CDR2L Cerebellar deration related protein 2 like in Bos taurus

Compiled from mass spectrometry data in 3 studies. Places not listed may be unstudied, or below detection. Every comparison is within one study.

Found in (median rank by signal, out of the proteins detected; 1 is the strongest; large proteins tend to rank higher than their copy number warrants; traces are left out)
• granulosa cells | #2700 of 4100 (1 study)
• myoblasts | #3300 of 4800 (1 study)

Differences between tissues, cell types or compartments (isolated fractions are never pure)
• endometrium vs oviduct, in Bos taurus decellularized extracellular matrix: 2.9-fold higher (n=10)